Integrin subunit alpha 1 (ITGA1), Equus caballus [A0A3Q2HMM5]

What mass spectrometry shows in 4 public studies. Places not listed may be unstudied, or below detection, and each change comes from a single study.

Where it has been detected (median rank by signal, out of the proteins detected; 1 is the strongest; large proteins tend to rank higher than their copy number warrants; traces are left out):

superficial digital flexor tendon	no. 530 of 4600 (1 study)
myofibroblasts	no. 600 of 3200 (1 study)
deep digital flexor tendon	no. 710 of 3900 (1 study)
common digital extensor tendon	no. 720 of 3800 (1 study)
dental pulp	no. 420 of 880 (1 study)
right atrium	no. 1600 of 4800 (1 study)
right ventricle	no. 1700 of 4600 (1 study)
left atrium	no. 1700 of 4500 (1 study)
left ventricle	no. 1800 of 4500 (1 study)

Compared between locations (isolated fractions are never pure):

superficial digital flexor tendon vs common digital extensor tendon — Equus caballus — 1.5× higher (n=19)